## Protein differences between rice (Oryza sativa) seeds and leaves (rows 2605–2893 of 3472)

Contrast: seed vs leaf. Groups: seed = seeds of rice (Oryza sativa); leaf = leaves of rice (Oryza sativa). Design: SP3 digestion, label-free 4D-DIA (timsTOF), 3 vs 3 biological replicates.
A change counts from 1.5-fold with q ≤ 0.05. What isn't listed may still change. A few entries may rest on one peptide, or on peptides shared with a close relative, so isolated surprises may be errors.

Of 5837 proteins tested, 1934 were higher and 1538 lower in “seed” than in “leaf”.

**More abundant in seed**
LOC_Os03g03290 (Os03g0124300 protein) [Q10SF4] — 2×, q=0.001
Os02g0803200 (Small ribosomal subunit protein uS15c) [Q0DWQ0] — 2×, q=0.01
Os03g0577000 (30S ribosomal protein S3, chloroplastic) [A3AJT6] — 2×, q=4e-06
Os02g0125100 (3-isopropylmalate dehydratase large subunit) [B9F279] — 2×, q=3e-06
Os09g0541700 (Os09g0541700 protein) [A0A0P0XQ25] — 2×, q=6e-05
Os09g0542200 (Os09g0542200 protein) [A0A0P0XPV6] — 2×, q=3e-06
Os02g0236000 (Aspartate aminotransferase) [B9F4H1] — 2×, q=7e-06
Os01g0967900 (aspartyl aminopeptidase) [B9EWY1] — 2×, q=0.03
OsJ_09397 (Uncharacterized protein) [B9FB19] — 2×, q=0.003
RF2b (Transcription factor RF2b) [Q6S4P4] — 2×, q=0.0003
Os02g0235000 (Actin-related protein 2/3 complex subunit 3) [A0A5S6R842] — 2×, q=0.007
Os04g0112300 (tRNA (adenine(58)-N(1))-methyltransferase non-catalytic subunit TRM6) [A0A5S6RAX4] — 2×, q=0.04
P0528E04.36-1 (Chaperonin 21) [A3B9A1] — 2×, q=2e-06
Os04g0455600 (OSJNBa0006M15.14 protein) [A0A0P0WAV7] — 2×, q=0.004
Os01g0859400 (Os01g0859400 protein) [Q5N7C8] — 2×, q=0.0002
Os04g0685200 (Os04g0685200 protein) [B9FDE4] — 2×, q=0.003
OSJNBb0033N16.5 (phosphoglucomutase (alpha-D-glucose-1,6-bisphosphate-dependent)) [A0A0P0W2Q2] — 2×, q=5e-07
OsJ_17223 (Receptor-like protein kinase) [Q75IR9] — 2×, q=0.0007
OsJ_31399 (Translation initiation factor eIF2B subunit beta) [A0A8J8XLD6] — 2×, q=8e-06
FH14/FH8/FH4/… (Formin-like protein 14) [Q0DLG0] — 2×, q=0.002
SIP1-1 (Aquaporin SIP1-1) [Q5VR89] — 2×, q=0.0001
Os02g0539500 (Os02g0539500 protein) [A0A0P0VK51] — 2×, q=0.02
ENO1 (Enolase) [Q42971] — 2×, q=6e-07
OJ1012B02.10 (Os03g0265100 protein) [A3AGC2] — 2×, q=0.0002
Os01g0603000 (Nuclear RNA binding protein) [A2ZV55] — 2×, q=7e-05
P0453H10.11 (EF-hand domain-containing protein) [A0A0P0VFS4] — 2×, q=0.02
Os01g0757500 (Calcyclin-binding protein) [A0A8J8XK77] — 2×, q=3e-05
P0605D08.22-1 (Hydrolase, alpha/beta fold protein-like) [A3A7L7] — 2×, q=0.0003
OsJ_08290 (EF-hand domain-containing protein) [A0A8J8XS69] — 2×, q=0.0002
Os01g0101600 (Nuclear protein-like) [Q0JRH1] — 2×, q=0.05
Os02g0641800 (DEAD-box ATP-dependent RNA helicase 8) [Q6H7S2] — 2×, q=0.01
Os05g0182800 (Glutaminyl-tRNA synthetase) [B9FI87] — 2×, q=9e-06
REFA1 (Elongation factor 1-alpha) [O64937] — 2×, q=6e-07
OsJ_17201 (Golgi apparatus membrane protein TVP23) [B9FHN4] — 2×, q=0.001
ERDJ2 (DnaJ protein ERDJ2) [Q7XVN7] — 2×, q=1e-06
CYN (Cyanate hydratase) [Q9FWK4] — 2×, q=2e-05
TAP46 (PP2A regulatory subunit TAP46) [Q2QY04] — 2×, q=0.0002
OsJ_27736 (Histidine kinase/HSP90-like ATPase domain-containing protein) [B9G1I1] — 2×, q=8e-06
Os02g0726400 (Os02g0726400 protein) [A0A0P0VP85] — 2×, q=0.02
Os05g0558400 (Branched-chain-amino-acid aminotransferase) [B9FLK4] — 2×, q=2e-06
Os01g0831200 (BAG domain containing protein-like) [A0A979HKV7] — 2×, q=0.0005
Os05g0103600 (Ankyrin protein) [A0A0N7KK02] — 2×, q=2e-05
Os04g0276600 (Os04g0276600 protein) [A0A0P0W817] — 2×, q=0.002
Os01g0235700 (Transcription factor) [A0A0P0V078] — 2×, q=0.0004
Os02g0158800 (O-fucosyltransferase family protein) [A0A0P0VF09] — 2×, q=0.006
OsJ_08363 (Anion-transporting ATPase-like domain-containing protein) [B9F2Z5] — 2×, q=3e-06
GSTF1 (Probable glutathione S-transferase GSTF1) [O65857] — 1.9×, q=0.008
Os09g0314300 (Os09g0314300 protein) [B9G2T9] — 1.9×, q=9e-05
OsJ_02570 (N-acetyltransferase domain-containing protein) [A0A8J8Y2Q5] — 1.9×, q=0.0002
Os05g0168400 (Os05g0168400 protein) [B9FHR2] — 1.9×, q=4e-05
OSJNBa0085K21.31 (Thiosulfate transferase) [A0A0P0VF65] — 1.9×, q=1e-05
MSRA5 (Peptide methionine sulfoxide reductase A5) [Q5VPG8] — 1.9×, q=0.001
OsJ_09163 (Uncharacterized protein) [B9FAF7] — 1.9×, q=0.02
Os02g0658900 (Os02g0658900 protein) [Q6H674] — 1.9×, q=0.001
P0470D12.125 (Stress-related protein) [B7EN02] — 1.9×, q=7e-05
Os04g0270100 (Os04g0270100 protein) [A0A0P0W7U1] — 1.9×, q=7e-06
API5 (Apoptosis inhibitor 5-like protein API5) [Q6Z6S1] — 1.9×, q=1e-05
OsJ_09650 (Sodium/calcium exchanger membrane region domain-containing protein) [A3AER9] — 1.9×, q=0.0008
Os06g0681700 (Os06g0681700 protein) [A0A0P0X043] — 1.9×, q=0.03
Os03g0699400 (Os03g0699400 protein) [Q0DPD6] — 1.9×, q=0.004
Os03g0135300 (glutathione transferase) [A0A0P0VSV5] — 1.9×, q=1e-05
Os02g0139100 (Os02g0139100 protein) [B9F2M5] — 1.9×, q=0.003
OJ1118_D07.29 (OsLRK1(Receptor-type protein kinase)) [A3BGB9] — 1.9×, q=0.0008
OEP21 (Outer envelope pore protein 21, chloroplastic) [Q6K965] — 1.9×, q=0.0002
Os12g0583000 (GDP-Man:Man(3)GlcNAc(2)-PP-Dol alpha-1,2-mannosyltransferase) [A3CIV6] — 1.9×, q=0.002
OsJ_15570 (Uncharacterized protein) [B9FGB1] — 1.9×, q=8e-06
OJ1344_B01.27-1 (aldehyde dehydrogenase (NAD(+))) [A0A0P0XM96] — 1.9×, q=8e-07
OsJ_16714 (Uncharacterized protein) [B9FDQ2] — 1.9×, q=0.0008
OsJ_13016 (Squalene synthase) [B9F6K0] — 1.9×, q=0.0009
Os02g0736400 (dihydropyrimidine dehydrogenase (NADP(+))) [A0A0A0QMT3] — 1.9×, q=8e-07
Os03g0116400 (RHOMBOID-like protein) [A0A8J8XM29] — 1.9×, q=0.01
Os06g0238300 (CREG2-protein-like) [A0A0P0WUZ7] — 1.9×, q=0.001
OsJ_17200 (HECT-type E3 ubiquitin transferase) [B9FHN3] — 1.9×, q=3e-05
ATG8A (Autophagy-related protein 8A) [Q69RC4] — 1.9×, q=0.0003
OsJ_33355 (Carboxypeptidase) [B9G9Z2] — 1.9×, q=5e-05
Os09g0512700 (Os09g0512700 protein) [A0A0P0XQG7] — 1.9×, q=9e-05
OJ1340_C08.131 (Eukaryotic translation initiation factor 6) [Q0D492] — 1.9×, q=0.0002
OsJ_17967 (Uncharacterized protein) [B9FK56] — 1.9×, q=9e-07
P0048D08.132 (Os07g0516200 protein) [Q69QT6] — 1.9×, q=4e-06
Os01g0867600 (Os01g0867600 protein) [A0A0P0VAV2] — 1.9×, q=0.002
Os09g0491676 (Os09g0491676 protein) [B7EA34] — 1.9×, q=0.0002
EXPA2 (Expansin-A2) [Q40636] — 1.9×, q=0.0002
Os03g0586800 (Lysine--tRNA ligase) [Q6F2U9] — 1.9×, q=6e-06
Os08g0374100 (Os08g0374100 protein) [B9G0M2] — 1.9×, q=0.006
Os06g0306600 (Esterase) [A0A0P0WW18] — 1.9×, q=6e-05
OsJ_12608 (Cytochrome b5 heme-binding domain-containing protein) [A3AMT2] — 1.9×, q=0.0003
Os08g0386900 (Os08g0386900 protein) [Q6ZA12] — 1.9×, q=0.002
Os05g0516600 (GTP-binding protein Rab7a) [Q0DGR3] — 1.9×, q=0.0004
Os08g0502800 (Os08g0502800 protein) [A0A0P0XHR0] — 1.9×, q=0.008
Os03g0610650 (Serpin-ZXA) [Q75H81] — 1.9×, q=1e-06
Os12g0175700 (Transmembrane 9 superfamily member) [A0A8J8XJL9] — 1.9×, q=0.0007
Os06g0489500 (tRNA(adenine(34)) deaminase) [A0A0P0WX09] — 1.9×, q=0.0002
OsJ_27892 (Uncharacterized protein) [A3BUQ7] — 1.9×, q=0.03
Os02g0478700 (40S ribosomal protein S27) [A0A0P0VJ09] — 1.9×, q=0.0003
OJ1439_F07.4-1 (UBX domain-containing protein) [Q652B7] — 1.9×, q=0.0009
Os07g0468100 (Glutathione S-transferase) [A3BJK2] — 1.9×, q=0.002
Os05g0558900 (phenylalanine--tRNA ligase) [Q0DG12] — 1.9×, q=6e-06
HXK2 (Hexokinase-2) [Q2KNB9] — 1.9×, q=5e-05
Os03g0670200 (GPI mannosyltransferase 1) [Q0DPQ5] — 1.9×, q=0.0002
OsJ_11737 (Importin N-terminal domain-containing protein) [B9F9Q2] — 1.9×, q=5e-05
OsJ_36365 (Metalloenzyme domain-containing protein) [A0A8J8Y9B6] — 1.9×, q=6e-06
Os01g0937100 (Os01g0937100 protein) [A0A0P0VCK8] — 1.9×, q=2e-06
RCCR1 (Red chlorophyll catabolite reductase 1, chloroplastic) [Q338P6] — 1.9×, q=0.0001
OsJ_27378 (Uncharacterized protein) [A3BTA5] — 1.9×, q=0.0003
Os02g0327100 (Os02g0327100 protein) [A0A0P0VIC5] — 1.9×, q=0.0003
Os12g0515400 (Os12g0515400 protein) [B9GDF1] — 1.9×, q=4e-06
Os05g0561500 (3-deoxy-manno-octulosonate cytidylyltransferase) [B9FLL4] — 1.9×, q=7e-05
Os12g0485800 (Os12g0485800 protein) [A3CHD9] — 1.9×, q=0.004
P0644B06.3-1 (Calmodulin-binding protein-like) [A0A0P0WRT4] — 1.9×, q=2e-06
STS1 (Transmembrane and coiled-coil domain-containing protein STS1) [Q10SS2] — 1.9×, q=0.0005
nad1 (NADH-ubiquinone oxidoreductase chain 1) [Q8HCR7] — 1.9×, q=0.0001
Os02g0717500 (Os02g0717500 protein) [A3AAR0] — 1.9×, q=7e-06
Os11g0546000 (Os11g0546000 protein) [A0A0P0Y344] — 1.9×, q=2e-06
Os06g0178900 (H(+)-exporting diphosphatase) [A3B8Y4] — 1.9×, q=1e-05
OSJNBa0079B05.7 (DNA2-NAM7 helicase family protein) [Q8W5K9] — 1.9×, q=0.002
REP1 (Cysteine endopeptidase Rep1) [Q7F3A8] — 1.9×, q=0.003
TOM20 (Probable mitochondrial import receptor subunit TOM20) [Q5JJI4] — 1.9×, q=1e-05
DTM1 (Signal peptidase complex-like protein DTM1) [Q7XI45] — 1.9×, q=0.003
Os09g0505300 (Acyl-[acyl-carrier-protein] hydrolase) [A3C0E8] — 1.9×, q=0.0002
Os03g0760200 (Os03g0760200 protein) [A0A0P0W3D4] — 1.9×, q=0.001
Os05g0549700 (threonine synthase) [B9FLG9] — 1.9×, q=2e-06
Os08g0558900 (F1F0-ATPase inhibitor protein) [A0A0P0XK58] — 1.9×, q=0.03
Os02g0281150 (Os02g0281150 protein) [B9F507] — 1.9×, q=0.002
OSJNBa0065H10.10 (OSJNBa0065H10.10 protein) [Q5CAF7] — 1.9×, q=0.002
Os01g0337900 (Dihydrolipoyl dehydrogenase) [A0A0N7KCW5] — 1.9×, q=1e-05
OSJNBa0006M15.17 (OSJNBa0006M15.17 protein) [Q7XRF0] — 1.9×, q=0.0003
Os03g0832200 (Calreticulin) [Q0DM25] — 1.9×, q=0.0003
Os02g0707900 (Ethylene-responsive protein-like) [A3AAK0] — 1.8×, q=0.0001
P0585G03.15-1 (Os02g0742000 protein) [Q0DXN8] — 1.8×, q=0.03
OsJ_15991 (RBR-type E3 ubiquitin transferase) [A3AWZ2] — 1.8×, q=0.0003
Os05g0357600 (GTP binding protein) [B9FP43] — 1.8×, q=1e-05
OsJ_19628 (Acetohydroxy-acid reductoisomerase) [B9FLQ7] — 1.8×, q=3e-06
PURA1 (Adenylosuccinate synthetase 1, chloroplastic) [Q10R17] — 1.8×, q=6e-05
Os11g0145400 (Os11g0145400 protein) [A0A8J8YSW6] — 1.8×, q=0.0003
SUS2 (Sucrose synthase 2) [P30298] — 1.8×, q=1e-06
OsJ_32539 (NADH dehydrogenase [ubiquinone] 1 alpha subcomplex assembly factor 3) [B9G747] — 1.8×, q=0.0007
HAL3 (Phosphopantothenoylcysteine decarboxylase) [Q69K55] — 1.8×, q=3e-05
Os03g0278500 (Polyadenylate-binding protein) [A0A8J8Y2A8] — 1.8×, q=6e-05
Os05g0413400 (isopentenyl-diphosphate Delta-isomerase) [A0A0N7KKS3] — 1.8×, q=0.001
Os12g0285500 (Probable Ufm1-specific protease) [Q0INW1] — 1.8×, q=5e-05
COPZ2 (Coatomer subunit zeta-2) [Q6Z844] — 1.8×, q=4e-05
OsJ_04415 (Uncharacterized protein) [B9EVD1] — 1.8×, q=0.02
OsJ_10617 (NIF system FeS cluster assembly NifU C-terminal domain-containing protein) [B9F844] — 1.8×, q=0.01
Os09g0378300 (leucine--tRNA ligase) [A3BYB3] — 1.8×, q=4e-06

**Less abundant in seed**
Os05g0437200 (Os05g0437200 protein) [A0A0P0WMQ5] — 1.8×, q=0.01
OsJ_04157 (Uncharacterized protein) [A2ZZT6] — 1.8×, q=0.003
Os04g0372800 (OSJNBa0069D17.2 protein) [A3ASY7] — 1.8×, q=1e-05
Os01g0232400 (Os01g0232400 protein) [A0A0N7KCL9] — 1.8×, q=3e-05
Os05g0499600 (Glycosyltransferase) [A0A0P0WP67] — 1.8×, q=0.0004
Os07g0587100 (Glycosyltransferase) [A0A5S6RCT6] — 1.8×, q=0.03
Os10g0533200 (Os10g0533200 protein) [A0A0P0XWJ1] — 1.8×, q=0.004
OsJ_07147 (Chloride channel protein) [B9F0K6] — 1.8×, q=0.01
Os03g0722500 (Os03g0722500 protein) [Q0DP13] — 1.8×, q=0.002
Os07g0539100 (Beta-1,3-glucanase) [Q0D5S6] — 1.8×, q=0.003
Os07g0205700 (Os07g0205700 protein) [A3BHM9] — 1.8×, q=0.0009
OsJ_31091 (Mevalonate kinase) [B9G817] — 1.8×, q=5e-05
Os06g0160600 (Os06g0160600 protein) [Q0DEC9] — 1.8×, q=0.01
Os04g0483500 (OSJNBa0081L15.5 protein) [A3AUZ5] — 1.8×, q=2e-06
OsJ_10916 (Branched-chain-amino-acid aminotransferase-like protein 1) [B9F8I8] — 1.8×, q=1e-05
Os08g0455800 (Os08g0455800 protein) [A3BTS5] — 1.8×, q=0.02
RBP-208 (RNA-binding protein 208) [Q6YZW2] — 1.8×, q=0.0009
OJ1294_F06.26-1 (Chloroplast SRP receptor cpFtsY) [A0A9K3Y7C5] — 1.8×, q=0.004
Os01g0622300 (Uroporphyrinogen decarboxylase 1, chloroplastic) [Q9AXB0] — 1.8×, q=0.02
A7J2C3 (fructose-bisphosphatase) — 1.8×, q=6e-06
MPK12 (Mitogen-activated protein kinase 12) [Q5Z9J0] — 1.8×, q=0.02
Os08g0562500 (AER) [A0A0P0XIY9] — 1.8×, q=0.0005
Os04g0398500 (Cytochrome b-c1 complex subunit Rieske, mitochondrial) [A0A0P0WA69] — 1.8×, q=1e-05
Os03g0300400 (Os03g0300400 protein) [Q0DSL7] — 1.8×, q=4e-06
OsJ_28520 (Uncharacterized protein) [A3BWG0] — 1.8×, q=0.002
Os12g0105700 (Os12g0105700 protein) [Q0IQR2] — 1.8×, q=0.0003
Os09g0345700 (Probable NADH kinase) [Q6EQG2] — 1.8×, q=0.005
Os05g0503300 (assimilatory sulfite reductase (ferredoxin)) [Q0DGY1] — 1.8×, q=8e-06
CPK28 (Calcium-dependent protein kinase 28) [Q2QX45] — 1.8×, q=3e-05
OsJ_12564 (Cysteine synthase) [B9FBT5] — 1.8×, q=1e-06
Smt2-1 (24-methylenesterol C-methyltransferase 2) [O82427] — 1.8×, q=3e-05
OJ1714_H10.152 (Cell death associated protein) [Q0D8G1] — 1.8×, q=0.0004
OsJ_02894 (Pyruvate kinase) [B9EYF5] — 1.8×, q=3e-05
OsJ_06256 (lactoylglutathione lyase) [A3A5J9] — 1.8×, q=3e-05
OSJNBb0081B07.5 (Os03g0824200 protein) [B9F719] — 1.8×, q=0.002
Os03g63910 (Chloroplastic RNA-binding protein, with alternative splicing isoforms) [Q10AD3] — 1.8×, q=0.01
OsJ_04198 (Fructose-1,6-bisphosphatase, cytosolic) [B9EUU5] — 1.8×, q=8e-06
OSJNBa0079B15.8 (Proteasome assembly chaperone 2) [B9F5W2] — 1.8×, q=0.0009
SDH1 (Succinate dehydrogenase [ubiquinone] flavoprotein subunit, mitochondrial) [Q6ZDY8] — 1.8×, q=7e-06
Os06g0141100 (NAD(+) diphosphatase) [Q0DEQ2] — 1.8×, q=0.0001
Os04g0479300 (Os04g0479300 protein) [Q7XK22] — 1.8×, q=0.003
OsJ_08475 (Peptidase M16C associated domain-containing protein) [B9F342] — 1.8×, q=2e-05
Os01g0925200 (Enoyl coenzyme A hydratase 1, peroxisomal) [Q7F0X0] — 1.8×, q=0.0003
LOC_Os03g19960 (RNA helicase) [Q10MC7] — 1.8×, q=1e-05
OSJNBa0041P03.2 (Signal tranduction protein) [A0A0P0XVQ5] — 1.8×, q=5e-06
Os01g0510800 (Os01g0510800 protein) [A0A0N7KD18] — 1.8×, q=0.002
OsJ_16755 (Prenylcysteine lyase domain-containing protein) [A3AYZ1] — 1.8×, q=0.0002
Os05g0400800 (Phosphoribosylformimino-5-aminoimidazole carboxamide ribotide isomerase) [B9FPI1] — 1.8×, q=0.0005
OsJ_09166 (pyridoxal 5'-phosphate synthase) [A0A8J8XNL9] — 1.8×, q=0.003
P0504D03.30-1 (Trafficking protein particle complex subunit) [A0A0P0V389] — 1.8×, q=0.001
Os01g0703600 (Os01g0703600 protein) [A2ZWZ7] — 1.8×, q=3e-06
Os05g0145600 (Os05g0145600 protein) [B9FME6] — 1.8×, q=2e-05
OsJ_34487 (Barwin domain-containing protein) [A3CCY6] — 1.8×, q=0.0001
OsJ_13305 (Uncharacterized protein) [A3APK3] — 1.8×, q=4e-06
Os10g0389800 (Os10g0389800 protein) [A0A8J8XCZ3] — 1.8×, q=0.003
Os06g0101300 (RING-type E3 ubiquitin transferase) [Q5VME8] — 1.8×, q=0.01
OsJ_26705 (WRKY domain-containing protein) [B9G012] — 1.8×, q=0.002
Os02g0209100 (Coatomer subunit beta'-2) [Q6H8D5] — 1.8×, q=0.004
Os01g0737800 (Protein farnesyltransferase subunit beta) [A0A0P0V7Y8] — 1.8×, q=0.009
GEP (Probable glutamyl endopeptidase, chloroplastic) [Q10MJ1] — 1.8×, q=1e-05
Os02g0556100 (Dehydrogenase-like protein) [B9F0J7] — 1.8×, q=7e-05
Os09g0407950 (Os09g0407950 protein) [A0A0P0XMB6] — 1.8×, q=0.04
Os09g0521400 (Hydroxymethylglutaryl-CoA synthase) [A0A0P0XQA5] — 1.8×, q=6e-05
PRMT1 (Protein arginine N-methyltransferase 1) [Q0J2C6] — 1.8×, q=0.0001
Os09g0553900 (Os09g0553900 protein) [A0A0P0XR80] — 1.8×, q=0.0003
Os12g0552500 (Os12g0552500 protein) [A0A8J8XYA8] — 1.8×, q=0.0002
OJ1136_F08.109 (Anthranilate phosphoribosyltransferase) [A3BJS9] — 1.8×, q=0.005
Os09g0314400 (Probable protein phosphatase 2C 67) [Q0J2R1] — 1.8×, q=0.007
OsJ_16891 (Beta-hexosaminidase) [B9FM55] — 1.8×, q=0.0001
OsJ_03305 (Malic enzyme) [B9EZH0] — 1.8×, q=0.0003
ATPA (ATP synthase subunit alpha, mitochondrial) [P0C522] — 1.8×, q=1e-06
Os06g0210200 (N-acyl-aliphatic-L-amino acid amidohydrolase) [A0A0P0WUE9] — 1.8×, q=0.002
Os07g0420700 (Os07g0420700 protein) [A0A0P0X5N3] — 1.8×, q=2e-05
Os05g0490700 (Os05g0490700 protein) [B9FKW5] — 1.8×, q=0.0003
Os02g0188000 (Glycosyltransferase) [Q0E391] — 1.8×, q=0.002
Os01g0348600 (Os01g0348600 protein) [Q7F209] — 1.8×, q=5e-06
Os02g0150100 (DEAD-box ATP-dependent RNA helicase 35A) [Q0E3X4] — 1.8×, q=0.04
Os07g0577700 (Succinate--CoA ligase [ADP-forming] subunit alpha, mitochondrial) [Q6ZL94] — 1.8×, q=0.0003
OsJ_18465 ('putative endo-1,31,4-beta-D-glucanase) [A0A8J8YFV1] — 1.8×, q=8e-06
Os03g0748000 (YTH domain-containing family protein) [A0A8J8XWM1] — 1.8×, q=0.02
Os04g0630800 (Os04g0630800 protein) [A0A0P0WF57] — 1.8×, q=0.0003
Os12g0630200 (Os12g0630200 protein) [A3CJP3] — 1.8×, q=2e-05
Os06g0538200 (Os06g0538200 protein) [A0A0P0WXX3] — 1.8×, q=0.0009
PIP1-1 (Aquaporin PIP1-1) [Q6EU94] — 1.8×, q=6e-05
OsJ_03938 (Uncharacterized protein) [B9EU92] — 1.8×, q=0.002
GINT1 (Glucosamine inositolphosphorylceramide transferase 1) [Q53WK1] — 1.8×, q=0.01
OsJ_14075 (Amine oxidase) [B9FE54] — 1.8×, q=0.0005
Os02g0793300 (MutT/nudix protein-like) [A0A0P0VQJ8] — 1.8×, q=4e-06
OsJ_32540 (Pyruvate kinase) [B9G748] — 1.8×, q=5e-06
P0460C04.33-1 (V-type proton ATPase subunit a) [A0A9K3Y6W9] — 1.8×, q=0.001
RBP-P (RNA-binding protein P) [Q9LJ04] — 1.8×, q=9e-05
Os02g0741500 (Os02g0741500 protein) [Q6Z7R9] — 1.8×, q=0.005
OsJ_22844 (Flavin-containing monooxygenase) [B9FV67] — 1.8×, q=0.0005
OJ1226_A12.16 (Ethylene-inducible CTR1-like protein kinase) [A0A0P0WZF7] — 1.8×, q=0.001
Os03g0717600 (Os03g0717600 protein) [A3AM39] — 1.8×, q=0.002
Os02g0739600 (Pyruvate dehydrogenase E1 component subunit alpha-1, mitochondrial) [Q6Z5N4] — 1.8×, q=3e-05
Os01g0714900 (Os01g0714900 protein) [A0A0P0V7B6] — 1.7×, q=1e-05
ASA2 (Anthranilate synthase alpha subunit 2, chloroplastic) [Q9XJ29] — 1.7×, q=8e-05
Os10g0457600 (acetyl-CoA C-acyltransferase) [A3C5F4] — 1.7×, q=3e-06
Os12g0403800 (Ribosomal RNA-processing protein 42) [A0A8J8YJV7] — 1.7×, q=0.03
Os02g0817700 (acetyl-CoA C-acyltransferase) [Q6K9V2] — 1.7×, q=1e-05
Os01g0716500 (Embryonic abundant protein-like) [Q0JJU3] — 1.7×, q=0.008
Os01g0178200 (Os01g0178200 protein) [A0A0P0UYU4] — 1.7×, q=0.0003
Os01g0618100 (Os01g0618100 protein) [A0A0P0V5B1] — 1.7×, q=1e-05
OsJ_36857 (Srp40 C-terminal domain-containing protein) [A3CJE4] — 1.7×, q=0.02
OsJ_33101 (t-SNARE coiled-coil homology domain-containing protein) [A0A8J8Y5J1] — 1.7×, q=0.0004
Os03g0124900 (Os03g0124900 protein) [A0A8J8Y4W1] — 1.7×, q=0.003
Os09g0565450 (Os09g0565450 protein) [A0A0N7KRA2] — 1.7×, q=0.0009
LOC_Os10g35070 (Alpha-galactosidase) [A0A5S6RCE6] — 1.7×, q=0.01
Os03g0802700 (DEAD-box ATP-dependent RNA helicase 27) [Q84T03] — 1.7×, q=0.004
MDAR3 (Monodehydroascorbate reductase 3, cytosolic) [Q652L6] — 1.7×, q=1e-05
Os05g0310800 (Coatomer subunit delta-1) [Q0DJA0] — 1.7×, q=8e-05
Os06g0528600 (Aminopropyl transferase) [B9FTK5] — 1.7×, q=0.002
Os05g0187000 (Proteasome subunit beta) [Q0DK75] — 1.7×, q=3e-06
OsJ_31541 (NADP-dependent oxidoreductase domain-containing protein) [B9G5S1] — 1.7×, q=0.0002
OsJ_14973 (Zeaxanthin epoxidase, chloroplastic) [A3AUA9] — 1.7×, q=0.04
Os02g0312700 (Os02g0312700 protein) [A0A0P0VI54] — 1.7×, q=0.01
CESA8 (Probable cellulose synthase A catalytic subunit 8 [UDP-forming]) [Q84ZN6] — 1.7×, q=0.0005
CESA4 (Cellulose synthase A catalytic subunit 4 [UDP-forming]) [Q5JN63] — 1.7×, q=0.01
Os01g0725600 (BNR repeat domain protein-like) [A0A979HJL4] — 1.7×, q=0.01
Os12g0143900 (Long-chain-fatty-acid--CoA ligase) [B9GBV0] — 1.7×, q=9e-05
CSLE1 (Cellulose synthase-like protein E1) [Q651X7] — 1.7×, q=0.02
Os03g0738100 (non-specific serine/threonine protein kinase) [Q0DNR6] — 1.7×, q=0.01
Os07g0124600 (Os07g0124600 protein) [A0A0P0X1Y7] — 1.7×, q=0.03
Os08g0412500 (Mitochondrial pyruvate carrier) [A0A0P0XFI5] — 1.7×, q=0.003
OsJ_32106 (Monocopper oxidase-like protein SKU5) [B9G6J6] — 1.7×, q=0.003
Os09g0553600 (Nicotinate-nucleotide pyrophosphorylase [carboxylating], chloroplastic) [Q0IZS0] — 1.7×, q=3e-05
OsJ_10547 (4-coumarate--CoA ligase) [A0A8J8XS63] — 1.7×, q=2e-05
Os07g0150100 (ERD4 protein) [A0A0P0X2S7] — 1.7×, q=2e-05
OsJ_13010 (Exocyst component Exo84 C-terminal domain-containing protein) [A3ANS7] — 1.7×, q=0.002
Os02g0754700 (histidine--tRNA ligase) [A3ABH0] — 1.7×, q=0.006
Os02g0752200 (Beta-D-xylosidase) [A0A0P0VQ41] — 1.7×, q=0.0002
GLU2 (Endoglucanase 10) [Q84R49] — 1.7×, q=9e-05
Os02g0110400 (Os02g0110400 protein) [B9F1S2] — 1.7×, q=0.01
Os11g0148500 (Pyruvate kinase 1, cytosolic) [Q2RAK2] — 1.7×, q=4e-06
OsJ_21855 (3-hydroxyisobutyryl-CoA hydrolase) [B9FU02] — 1.7×, q=5e-06
Os07g0604000 (Probable 6-phosphogluconolactonase 2) [Q6Z4H0] — 1.7×, q=0.0009
Os04g0665700 (Zinc finger CCCH domain-containing protein 31) [Q7XPK1] — 1.7×, q=0.004
Os05g0144800 (DNA 5'-3' helicase) [B9FME3] — 1.7×, q=0.002
OsJ_20331 (Nodulin-like domain-containing protein) [B9FRU1] — 1.7×, q=0.0003
Os02g0654100 (Enoyl-CoA hydratase) [B9F1F2] — 1.7×, q=0.02
Os08g0206900 (UDP-N-acetylglucosamine diphosphorylase) [Q6ZJ97] — 1.7×, q=4e-05
OsJ_10175 (phosphoenolpyruvate carboxykinase (ATP)) [A3AG67] — 1.7×, q=2e-05
ILL7 (IAA-amino acid hydrolase ILR1-like 7) [Q8H3C9] — 1.7×, q=4e-06
Os03g0241200 (Os03g0241200 protein) [A0A8J8Y351] — 1.7×, q=0.001